== BT_0832, phosphoserine phosphatase (EC 3.1.3.3) (O-phosphoserine phosphohydrolase), Bacteroides thetaiotaomicron ==

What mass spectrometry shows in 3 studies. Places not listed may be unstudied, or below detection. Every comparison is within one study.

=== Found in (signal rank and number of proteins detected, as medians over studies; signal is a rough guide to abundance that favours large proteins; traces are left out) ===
- cultured cells | #880 of 1900 (3 studies, 680 to 980)

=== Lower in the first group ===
- rokA (glucokinase) deletion vs wild type [whole cells of Bacteroides thetaiotaomicron VPI-5482]: 2.1-fold (n=5)
- rokA deletion in ppGpp0 background vs ppGpp0 alone [whole cells of Bacteroides thetaiotaomicron VPI-5482]: 2.1-fold (n=6)